Title: Arabidopsis thaliana Terpenoid synthase 9 (TPS09)

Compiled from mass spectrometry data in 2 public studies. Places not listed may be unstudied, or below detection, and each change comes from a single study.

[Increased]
- Arabidopsis thaliana Col-0 plants | nitrogen starvation vs control with nitrogen | 2.8× (n=4)
- Arabidopsis thaliana plants | nitrogen starvation vs control with nitrogen, in atg5 knockout | 10× (n=4)

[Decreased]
- seeds of Arabidopsis thaliana accession Cvi-0 | imbibed (48 h) vs after-ripened seeds, monosomal fraction | 6.5× (n=3)